**Staphylococcus aureus rot – HTH-type transcriptional regulator rot**

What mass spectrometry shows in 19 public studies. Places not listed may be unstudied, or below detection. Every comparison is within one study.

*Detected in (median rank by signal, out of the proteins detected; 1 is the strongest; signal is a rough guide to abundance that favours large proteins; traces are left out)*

• cultured cells: #360 of 1400 (18 studies, middle half 190 to 620)

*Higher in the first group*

• A549 cell infection environment vs TSB medium, in ciprofloxacin-resistant Staphylococcus aureus (strain NCTC 8325 background): 2.9x (n=3)
• A549 cell infection environment vs TSB medium, in ciprofloxacin-sensitive Staphylococcus aureus (strain NCTC 8325 background): 1.7x (n=3)
• monensin-resistant mutant 2 vs susceptible parent strain, in Staphylococcus aureus USA300 JE2 strains grown in Mueller-Hinton broth: 2.7x (n=2)
• monensin-resistant mutant 3 vs susceptible parent strain, in Staphylococcus aureus USA300 JE2 strains grown in Mueller-Hinton broth: 2x (n=2)
• monensin-resistant mutant 4 vs susceptible parent strain, in Staphylococcus aureus USA300 JE2 strains grown in Mueller-Hinton broth: 1.9x (n=2)
• 0.39 µM I16 vs DMSO, exponential phase, in Staphylococcus aureus NCTC 8325 cultures in exponential growth phase: 3x (n=3)
• 3.13 µM I16 vs DMSO, exponential phase, in Staphylococcus aureus NCTC 8325 cultures in exponential growth phase: 2.5x (n=3)
• 0.39 µM I16 vs DMSO, stationary phase, in Staphylococcus aureus NCTC 8325 cultures in stationary growth phase: 2.3x (n=3)
• 3.13 µM I16 vs DMSO, stationary phase, in Staphylococcus aureus NCTC 8325 cultures in stationary growth phase: 2.5x (n=3)
• 500 µM 2,2-dipyridyl (6 h) vs untreated, in Staphylococcus aureus USA300 LAC wild-type cells grown in TSB: 2.2x (n=3)
• growth on bovine serum vs growth on BHI, in Staphylococcus aureus JE2 (MRSA) cultures grown on agar: 7.3x (n=5)

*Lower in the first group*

• sorafenib-resistant isolate (3rd) vs wild type, in Staphylococcus aureus NCTC 8325 cells grown in B medium: 2.6x (n=4)
• ciprofloxacin-resistant vs ciprofloxacin-sensitive strain, both in TSB medium, in ciprofloxacin-resistant Staphylococcus aureus (strain NCTC 8325 background) vs ciprofloxacin-sensitive Staphylococcus aureus (strain NCTC 8325 background): 1.6x (n=3)
• 6 µM L15 (5 h) vs DMSO, in Staphylococcus aureus USA300 Lac (JE2) cells: 2.1x (n=4)
• 6 h vs 3 h of growth, in cells of Staphylococcus aureus USA300 LAC grown in TSB: 2x (n=4)
• growth in milk vs growth on bovine serum, in Staphylococcus aureus JE2 (MRSA) cultures grown on agar: 12x (n=5)
• TiO2 nanotube surface vs plain 3D-printed titanium surface, in Staphylococcus aureus NCTC 8325 bacteria adhered to 3D-printed Ti-6Al-4V ELI surfaces for 8 h: 1.7x (n=3)

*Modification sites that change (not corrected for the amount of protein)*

• Y99 phosphorylation (Q9RFJ6): stp deletion vs wild type, in Staphylococcus aureus cultures exposed to acidic DMEM: quantified only in wild type (n=4)